ATP synthase subunit beta (atpD) in Citrobacter rodentium

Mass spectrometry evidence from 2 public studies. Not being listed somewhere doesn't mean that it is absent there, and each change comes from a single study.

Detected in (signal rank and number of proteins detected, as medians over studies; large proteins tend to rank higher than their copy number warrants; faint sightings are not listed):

colon epithelium (Mus musculus with Citrobacter rodentium) [#3800 of 6300 (1 study)]

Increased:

wild-type C. rodentium-attached cells (6 dpi) vs uninfected [EpCAM+ colonic epithelial cells sorted from distal colon of C57BL/6 mice]: 15× (n=3)
CRM12 C. rodentium-attached cells (6 dpi) vs uninfected [EpCAM+ colonic epithelial cells sorted from distal colon of C57BL/6 mice]: 6× (n=3)
C. rodentium-attached vs non-attached cells, wild-type infection at 6 dpi [EpCAM+ colonic epithelial cells sorted from distal colon of C57BL/6 mice]: 8.9× (n=3)
C. rodentium-attached vs non-attached cells, CRM12 infection at 6 dpi [EpCAM+ colonic epithelial cells sorted from distal colon of C57BL/6 mice]: 4.4× (n=3)